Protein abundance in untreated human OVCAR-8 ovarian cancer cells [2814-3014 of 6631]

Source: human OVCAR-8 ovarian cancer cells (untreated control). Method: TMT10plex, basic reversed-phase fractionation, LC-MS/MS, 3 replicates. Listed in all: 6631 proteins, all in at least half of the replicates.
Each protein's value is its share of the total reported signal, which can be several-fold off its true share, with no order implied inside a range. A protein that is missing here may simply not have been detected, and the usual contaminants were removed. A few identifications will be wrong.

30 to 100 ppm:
ABHD10; ACY1; ADM; AFF4; ALAD; ALDH6A1; ANKRD50; APOO; ARFIP1; ARFIP2; ARIH1; ATF7/CREB5; ATP13A1; ATP2B4; ATP5MK.
BABAM2; BIN3; BRPF1; BTN2A2/BTN2A1; CARM1; CAT; CCDC169/NIF3L1; CCDC50; CCDC9; CCDC90B; CCDC93; CCDC9B; CCND1; CDC42EP1; CDK4.
CDKN2AIP; CENPB; CHMP2B; CLIP2; CLNS1A; CNOT3; CNOT9; CSNK1G1/CSNK1G3; CSTF1; CTSZ; CYLC1/KIF20A; CZIB; DCP1A; DDX56; DGKA.
DHX35; DIABLO; DIAPH2; DNAJC19; DNM1; DPCD; DPH5; DRG2; DYNLL1; DYNLL2; ECM1; EHMT2; EMC8; EPB41; EXOSC6.
EZH2; FAM76A; FAM83D; FANCD2; FSTL1; FTL; FUT11; GAR1; GGCT; GGPS1; GOLM1; GPX4; GRHPR; GTF2E2; GTF3C5.
HAGH; HDAC7; HGH1; HIBADH; HIBCH; HPDL; HPS6; HTRA3/HTRA2; INTS6/INTS6L; IRGQ; ISOC2; ITGB4; ITPK1; JAGN1; KNL1.
L3HYPDH; LBR; LMAN2L; LRRFIP2; LRWD1; LTV1; LUC7L; LZIC; MAD2L1; MAP2K1; MED24; MFF; MINPP1; MOGS; MORC3.
MPHOSPH6; MRPS18B; MRPS28; MRPS7; MRTFB; MSH3; MTFR1; MTX2; NCOA4; NDC1; NDUFA11; NDUFAF2; NDUFB5; NDUFS8; NELFCD.
NFS1; NOC4L; NOL7; NUP43; OPLAH; OSGEP; PALLD; PARP2; PCCB; PCYOX1; PELO; PHF14; PHF8; PKP4; PLAUR.
PLOD2; PML; PNKP; POLR1C; POMP; POMZP3/POM121C/POM121B; PPIH; PPM1A; PRKAB1; PRPS2; PRRC1; RAB13; RAB22A; RAB34; RAB4B/RAB4A.
RAET1L/ULBP2/RAET1G; RB1CC1; RBM7; RBP7; RCL1; REEP5; RNF114; RNGTT; RPAP1; RPL36; RPS21; RSBN1; RSU1; SAR1B; SCAF1.
SEC24D; SF3B4; SH3BGRL; SH3GLB1; SLFN13; SMAP; SMG6; SNU13; SPINDOC; SPTY2D1; SUCLG1; SURF2; SYF2; TARBP2; TBCC.
TBK1/IKBKE; TBL2; TCF25; TDP1; THUMPD3; THYN1; TMEM30A/TMEM30B; TMX3; TRA2A; TSC2; TTC5; TTI2; VAMP3; VPS18; WDR4.
WDR48; WDR62; ZFC3H1; ZNF22; ZNF362/ZNF384; ZZEF1.